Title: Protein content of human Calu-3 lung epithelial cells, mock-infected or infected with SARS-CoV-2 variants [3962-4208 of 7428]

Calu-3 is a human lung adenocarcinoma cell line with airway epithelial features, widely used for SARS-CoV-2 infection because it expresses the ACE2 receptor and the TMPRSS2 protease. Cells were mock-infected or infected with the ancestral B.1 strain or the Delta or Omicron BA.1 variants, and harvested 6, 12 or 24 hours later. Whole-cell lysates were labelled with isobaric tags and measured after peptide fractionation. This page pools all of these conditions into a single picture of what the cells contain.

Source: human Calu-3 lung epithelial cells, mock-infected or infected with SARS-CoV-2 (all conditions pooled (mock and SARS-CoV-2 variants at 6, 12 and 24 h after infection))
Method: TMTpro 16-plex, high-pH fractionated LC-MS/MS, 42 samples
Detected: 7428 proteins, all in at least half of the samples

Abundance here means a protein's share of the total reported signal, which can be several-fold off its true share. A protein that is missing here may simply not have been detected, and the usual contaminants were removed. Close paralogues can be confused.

gene,accession,description,share (ppm)
TNPO2,O14787,Transportin-2,49
NCOR1,O75376,Nuclear receptor corepressor 1,49
PRORP,O15091,Mitochondrial ribonuclease P catalytic subunit,49
NGLY1,Q96IV0,Peptide-N(4)-(N-acetyl-beta-glucosaminyl)asparagine amidase,49
ENPP4,Q9Y6X5,Bis(5'-adenosyl)-triphosphatase ENPP4,49
LPGAT1,Q92604,Acyl-CoA:lysophosphatidylglycerol acyltransferase 1,49
GTF2H2,Q13888,General transcription factor IIH subunit 2,49
SIL1,Q9H173,Nucleotide exchange factor SIL1,49
TRIM56,Q9BRZ2,E3 ubiquitin-protein ligase TRIM56,49
MFF,Q9GZY8,Mitochondrial fission factor,49
OBSL1,O75147,Obscurin-like protein 1,49
MGAT2,Q10469,"Alpha-1,6-mannosyl-glycoprotein 2-beta-N-acetylglucosaminyltransferase",49
TRA2A,Q13595,Transformer-2 protein homolog alpha,49
VAMP3,Q15836,Vesicle-associated membrane protein 3,49
ATXN3,P54252,Ataxin-3,49
DNAJC21,Q5F1R6,DnaJ homolog subfamily C member 21,49
MT-ATP6,P00846,ATP synthase F(0) complex subunit a,49
MAP3K4,Q9Y6R4,Mitogen-activated protein kinase kinase kinase 4,49
LENG8,Q96PV6,Leukocyte receptor cluster member 8,49
POLRMT,O00411,"DNA-directed RNA polymerase, mitochondrial",49
CYTH3,O43739,Cytohesin-3,49
ARID1B,Q8NFD5,AT-rich interactive domain-containing protein 1B,49
PADI1,Q9ULC6,Protein-arginine deiminase type-1,49
SNX14,Q9Y5W7,Sorting nexin-14,49
CD9,P21926,CD9 antigen,49
DPF2,Q92785,Zinc finger protein ubi-d4,49
TINAGL1,Q9GZM7,Tubulointerstitial nephritis antigen-like,49
CCDC9,Q9Y3X0,Coiled-coil domain-containing protein 9,49
TPP1,O14773,Tripeptidyl-peptidase 1,49
MTG2,Q9H4K7,Mitochondrial ribosome-associated GTPase 2,49
AIFM2,Q9BRQ8,Ferroptosis suppressor protein 1,49
GRAMD4,Q6IC98,GRAM domain-containing protein 4,49
PKP4,Q99569,Plakophilin-4,48
POLR3E,Q9NVU0,DNA-directed RNA polymerase III subunit RPC5,48
DGUOK,Q16854,"Deoxyguanosine kinase, mitochondrial",48
BRD8,Q9H0E9,Bromodomain-containing protein 8,48
GPRC5A,Q8NFJ5,Retinoic acid-induced protein 3,48
NME7,Q9Y5B8,Nucleoside diphosphate kinase homolog 7,48
CHP1,Q99653,Calcineurin B homologous protein 1,48
SORBS3,O60504,Vinexin,48
ZDHHC5,Q9C0B5,Palmitoyltransferase ZDHHC5,48
THG1L,Q9NWX6,Probable tRNA(His) guanylyltransferase,48
RFX1,P22670,MHC class II regulatory factor RFX1,48
STAU2,Q9NUL3,Double-stranded RNA-binding protein Staufen homolog 2,48
NDUFB4,O95168,NADH dehydrogenase [ubiquinone] 1 beta subcomplex subunit 4,48
MED24,O75448,Mediator of RNA polymerase II transcription subunit 24,48
JMJD1C,Q15652,Probable JmjC domain-containing histone demethylation protein 2C,48
HERC5,Q9UII4,E3 ISG15--protein ligase HERC5,48
HOMER2,Q9NSB8,Homer protein homolog 2,48
SLC27A2,O14975,Long-chain fatty acid transport protein 2,48
CRELD1,Q96HD1,Protein disulfide isomerase CRELD1,48
CCNH,P51946,Cyclin-H,48
FAM111A,Q96PZ2,Serine protease FAM111A,48
CXCL5,P42830,C-X-C motif chemokine 5,48
PITHD1,Q9GZP4,PITH domain-containing protein 1,48
DDX55,Q8NHQ9,ATP-dependent RNA helicase DDX55,48
WDR48,Q8TAF3,WD repeat-containing protein 48,48
NSMCE3,Q96MG7,Non-structural maintenance of chromosomes element 3 homolog,47
INTS14,Q96SY0,Integrator complex subunit 14,47
RECQL5,O94762,ATP-dependent DNA helicase Q5,47
SYVN1,Q86TM6,E3 ubiquitin-protein ligase synoviolin,47
CDK4,P11802,Cyclin-dependent kinase 4,47
KMT2A,Q03164,Histone-lysine N-methyltransferase 2A,47
METTL1,Q9UBP6,tRNA (guanine-N(7)-)-methyltransferase,47
AAGAB,Q6PD74,Alpha- and gamma-adaptin-binding protein p34,47
FER,P16591,Tyrosine-protein kinase Fer,47
GADD45GIP1,Q8TAE8,Large ribosomal subunit protein mL64,47
TTC5,Q8N0Z6,Tetratricopeptide repeat protein 5,47
COMMD3,Q9UBI1,COMM domain-containing protein 3,47
RING1,Q06587,E3 ubiquitin-protein ligase RING1,47
RUNX1,Q01196,Runt-related transcription factor 1,47
NSUN5,Q96P11,28S rRNA (cytosine-C(5))-methyltransferase,47
DYRK1A,Q13627,Dual specificity tyrosine-phosphorylation-regulated kinase 1A,47
PROSER2,Q86WR7,Proline and serine-rich protein 2,47
GOLGA7,Q7Z5G4,Golgin subfamily A member 7,47
CKS1B,P61024,Cyclin-dependent kinases regulatory subunit 1,47
HDAC3,O15379,Histone deacetylase 3,47
ATE1,O95260,Arginyl-tRNA--protein transferase 1,47
RAB23,Q9ULC3,Ras-related protein Rab-23,47
TMEM87A,Q8NBN3,Transmembrane protein 87A,47
NFATC2,Q13469,"Nuclear factor of activated T-cells, cytoplasmic 2",47
RNF25,Q96BH1,E3 ubiquitin-protein ligase RNF25,47
CEP131,Q9UPN4,Centrosomal protein of 131 kDa,47
ETHE1,O95571,"Persulfide dioxygenase ETHE1, mitochondrial",47
FBXL20,Q96IG2,F-box/LRR-repeat protein 20,47
TJAP1,Q5JTD0,Tight junction-associated protein 1,47
LRRC57,Q8N9N7,Leucine-rich repeat-containing protein 57,47
D2HGDH,Q8N465,"D-2-hydroxyglutarate dehydrogenase, mitochondrial",47
GTPBP6,O43824,Putative GTP-binding protein 6,47
EMSY,Q7Z589,BRCA2-interacting transcriptional repressor EMSY,47
CTDP1,Q9Y5B0,RNA polymerase II subunit A C-terminal domain phosphatase,47
BSDC1,Q9NW68,BSD domain-containing protein 1,47
MKLN1,Q9UL63,Muskelin,47
GALC,P54803,Galactocerebrosidase,47
TIMM13,Q9Y5L4,Mitochondrial import inner membrane translocase subunit Tim13,47
RBCK1,Q9BYM8,RanBP-type and C3HC4-type zinc finger-containing protein 1,46
CAP2,P40123,Adenylyl cyclase-associated protein 2,46
ECSIT,Q9BQ95,"Evolutionarily conserved signaling intermediate in Toll pathway, mitochondrial",46
EHMT2,Q96KQ7,Histone-lysine N-methyltransferase EHMT2,46
GTF2H3,Q13889,General transcription factor IIH subunit 3,46
SHC1,P29353,SHC-transforming protein 1,46
POLD2,P49005,DNA polymerase delta subunit 2,46
TOM1L1,O75674,TOM1-like protein 1,46
DAGLB,Q8NCG7,Diacylglycerol lipase-beta,46
CYB5R4,Q7L1T6,Cytochrome b5 reductase 4,46
RBP1,P09455,Retinol-binding protein 1,46
PPIG,Q13427,Peptidyl-prolyl cis-trans isomerase G,46
DDX19B,Q9UMR2,ATP-dependent RNA helicase DDX19B,46
SAP130,Q9H0E3,Histone deacetylase complex subunit SAP130,46
NME3,Q13232,Nucleoside diphosphate kinase 3,46
PRPF39,Q86UA1,Pre-mRNA-processing factor 39,46
NAGA,P17050,Alpha-N-acetylgalactosaminidase,46
COMMD5,Q9GZQ3,COMM domain-containing protein 5,46
FAM118B,Q9BPY3,Protein FAM118B,46
COMMD7,Q86VX2,COMM domain-containing protein 7,46
WDR77,Q9BQA1,Methylosome protein WDR77,46
PHPT1,Q9NRX4,14 kDa phosphohistidine phosphatase,46
ZNF318,Q5VUA4,Zinc finger protein 318,46
WDR4,P57081,tRNA (guanine-N(7)-)-methyltransferase non-catalytic subunit WDR4,46
TSC22D2,O75157,TSC22 domain family protein 2,46
PEX3,P56589,Peroxisomal biogenesis factor 3,46
TOMM5,Q8N4H5,Mitochondrial import receptor subunit TOM5 homolog,46
TPD52L1,Q16890,Tumor protein D53,46
ATF7IP,Q6VMQ6,Activating transcription factor 7-interacting protein 1,46
PEX13,Q92968,Peroxisomal membrane protein PEX13,46
CD55,P08174,Complement decay-accelerating factor,46
SLC1A1,P43005,Excitatory amino acid transporter 3,46
NFIC,P08651,Nuclear factor 1 C-type,46
HOMER1,Q86YM7,Homer protein homolog 1,46
IFT80,Q9P2H3,Intraflagellar transport protein 80 homolog,46
NMES1,Q9C002,Normal mucosa of esophagus-specific gene 1 protein,46
RBM7,Q9Y580,RNA-binding protein 7,46
CHD6,Q8TD26,Chromodomain-helicase-DNA-binding protein 6,46
TBC1D4,O60343,TBC1 domain family member 4,46
PNPLA8,Q9NP80,Calcium-independent phospholipase A2-gamma,46
DNAAF10,Q96MX6,Dynein axonemal assembly factor 10,46
CCM2,Q9BSQ5,Cerebral cavernous malformations 2 protein,46
RNASEH2A,O75792,Ribonuclease H2 subunit A,46
SNRNP27,Q8WVK2,U4/U6.U5 small nuclear ribonucleoprotein 27 kDa protein,46
IFI44L,Q53G44,Interferon-induced protein 44-like,46
PCCB,P05166,"Propionyl-CoA carboxylase beta chain, mitochondrial",46
TRIP6,Q15654,Thyroid receptor-interacting protein 6,46
PARP10,Q53GL7,Protein mono-ADP-ribosyltransferase PARP10,46
DNAJC25,Q9H1X3,DnaJ homolog subfamily C member 25,45
ADGRL2,O95490,Adhesion G protein-coupled receptor L2,45
LSM14B,Q9BX40,Protein LSM14 homolog B,45
GM2A,P17900,Ganglioside GM2 activator,45
CDC42BPG,Q6DT37,Serine/threonine-protein kinase MRCK gamma,45
TFCP2,Q12800,Alpha-globin transcription factor CP2,45
DOCK6,Q96HP0,Dedicator of cytokinesis protein 6,45
TIMM23,O14925,Mitochondrial import inner membrane translocase subunit Tim23,45
ACOT8,O14734,Acyl-coenzyme A thioesterase 8,45
ARMH3,Q5T2E6,Armadillo-like helical domain-containing protein 3,45
CDC123,O75794,Translation initiation factor eIF2 assembly protein,45
MOCOS,Q96EN8,Molybdenum cofactor sulfurase,45
HELLS,Q9NRZ9,Lymphoid-specific helicase,45
HIF1AN,Q9NWT6,Hypoxia-inducible factor 1-alpha inhibitor,45
MDP1,Q86V88,Magnesium-dependent phosphatase 1,45
PPP2CA,P67775,Serine/threonine-protein phosphatase 2A catalytic subunit alpha isoform,45
RABGEF1,Q9UJ41,Rab5 GDP/GTP exchange factor,45
PSMF1,Q92530,Proteasome inhibitor PI31 subunit,45
CYHR1,Q6ZMK1,Cysteine and histidine-rich protein 1,45
BANF1,O75531,Barrier-to-autointegration factor,45
STK38L,Q9Y2H1,Serine/threonine-protein kinase 38-like,45
MORC3,Q14149,MORC family CW-type zinc finger protein 3,45
SMAD2,Q15796,Mothers against decapentaplegic homolog 2,45
ANKRD28,O15084,Serine/threonine-protein phosphatase 6 regulatory ankyrin repeat subunit A,45
AGPAT1,Q99943,1-acyl-sn-glycerol-3-phosphate acyltransferase alpha,45
TUT7,Q5VYS8,Terminal uridylyltransferase 7,45
CD63,P08962,CD63 antigen,45
ALG1,Q9BT22,Chitobiosyldiphosphodolichol beta-mannosyltransferase,45
PIP4K2A,P48426,Phosphatidylinositol 5-phosphate 4-kinase type-2 alpha,44
PARS2,Q7L3T8,"Probable proline--tRNA ligase, mitochondrial",44
MED14,O60244,Mediator of RNA polymerase II transcription subunit 14,44
KCTD18,Q6PI47,BTB/POZ domain-containing protein KCTD18,44
GDAP1,Q8TB36,Ganglioside-induced differentiation-associated protein 1,44
NT5C,Q8TCD5,"5'(3')-deoxyribonucleotidase, cytosolic type",44
MRPL17,Q9NRX2,Large ribosomal subunit protein bL17m,44
WNK2,Q9Y3S1,Serine/threonine-protein kinase WNK2,44
CSNK1G1,Q9HCP0,Casein kinase I isoform gamma-1,44
TNFAIP8,O95379,Tumor necrosis factor alpha-induced protein 8,44
REL,Q04864,Proto-oncogene c-Rel,44
AKTIP,Q9H8T0,AKT-interacting protein,44
GSDMA,Q96QA5,Gasdermin-A,44
TCAF1,Q9Y4C2,TRPM8 channel-associated factor 1,44
EIF4E2,O60573,Eukaryotic translation initiation factor 4E type 2,44
SLC39A7,Q92504,Zinc transporter SLC39A7,44
CBX8,Q9HC52,Chromobox protein homolog 8,44
NOA1,Q8NC60,Nitric oxide-associated protein 1,44
INTS5,Q6P9B9,Integrator complex subunit 5,44
RWDD1,Q9H446,RWD domain-containing protein 1,44
ATP5ME,P56385,"ATP synthase F(0) complex subunit e, mitochondrial",44
ITPK1,Q13572,Inositol-tetrakisphosphate 1-kinase,44
SUMO1,P63165,Small ubiquitin-related modifier 1,44
ARHGAP32,A7KAX9,Rho GTPase-activating protein 32,44
RBSN,Q9H1K0,Rabenosyn-5,44
IBTK,Q9P2D0,Inhibitor of Bruton tyrosine kinase,44
SMYD3,Q9H7B4,Histone-lysine N-methyltransferase SMYD3,44
MKKS,Q9HB66,Alternative protein MKKS,44
MMGT1,Q8N4V1,ER membrane protein complex subunit 5,44
ANO10,Q9NW15,Anoctamin-10,44
RAB4A,P20338,Ras-related protein Rab-4A,44
SLC25A20,O43772,Mitochondrial carnitine/acylcarnitine carrier protein,44
CMTR2,Q8IYT2,Cap-specific mRNA (nucleoside-2'-O-)-methyltransferase 2,44
VASN,Q6EMK4,Vasorin,44
OFD1,O75665,Centriole and centriolar satellite protein OFD1,44
TUBG1,P23258,Tubulin gamma-1 chain,44
ME3,Q16798,"NADP-dependent malic enzyme, mitochondrial",44
MRPL51,Q4U2R6,Large ribosomal subunit protein mL51,44
TXNL4A,P83876,Thioredoxin-like protein 4A,44
DCTD,P32321,Deoxycytidylate deaminase,44
ELMO3,Q96BJ8,Engulfment and cell motility protein 3,44
MINPP1,Q9UNW1,Multiple inositol polyphosphate phosphatase 1,44
ELP4,Q96EB1,Elongator complex protein 4,44
GALNS,P34059,N-acetylgalactosamine-6-sulfatase,43
VPS18,Q9P253,Vacuolar protein sorting-associated protein 18 homolog,43
LPCAT3,Q6P1A2,Lysophospholipid acyltransferase 5,43
SNX13,Q9Y5W8,Sorting nexin-13,43
HSD17B8,Q92506,(3R)-3-hydroxyacyl-CoA dehydrogenase,43
RUFY2,Q8WXA3,RUN and FYVE domain-containing protein 2,43
RNF113A,O15541,E3 ubiquitin-protein ligase RNF113A,43
NDUFA2,O43678,NADH dehydrogenase [ubiquinone] 1 alpha subcomplex subunit 2,43
UNC119B,A6NIH7,Protein unc-119 homolog B,43
ARMCX3,Q9UH62,Armadillo repeat-containing X-linked protein 3,43
NCBP3,Q53F19,Nuclear cap-binding protein subunit 3,43
CST6,Q15828,Cystatin-M,43
AGO1,Q9UL18,Protein argonaute-1,43
DHPS,P49366,Deoxyhypusine synthase,43
TSPYL1,Q9H0U9,Testis-specific Y-encoded-like protein 1,43
MOB4,Q9Y3A3,MOB-like protein phocein,43
NAT1,P18440,Arylamine N-acetyltransferase 1,43
RASSF6,Q6ZTQ3,Ras association domain-containing protein 6,43
NAV1,Q8NEY1,Neuron navigator 1,43
TBCC,Q15814,Tubulin-specific chaperone C,43
NFU1,Q9UMS0,"NFU1 iron-sulfur cluster scaffold homolog, mitochondrial",43
TRIM3,O75382,Tripartite motif-containing protein 3,43
DEF6,Q9H4E7,Differentially expressed in FDCP 6 homolog,43
CAAP1,Q9H8G2,Caspase activity and apoptosis inhibitor 1,43
VPS35L,Q7Z3J2,VPS35 endosomal protein-sorting factor-like,43
EXOSC8,Q96B26,Exosome complex component RRP43,43
SMARCAL1,Q9NZC9,SWI/SNF-related matrix-associated actin-dependent regulator of chromatin subfamily A-like protein 1,43
ZCCHC17,Q9NP64,Zinc finger CCHC domain-containing protein 17,43
NDUFB9,Q9Y6M9,NADH dehydrogenase [ubiquinone] 1 beta subcomplex subunit 9,43
SHROOM2,Q13796,Protein Shroom2,43
SPC24,Q8NBT2,Kinetochore protein Spc24,43
DHX32,Q7L7V1,Putative pre-mRNA-splicing factor ATP-dependent RNA helicase DHX32,43
MSMO1,Q15800,Methylsterol monooxygenase 1,43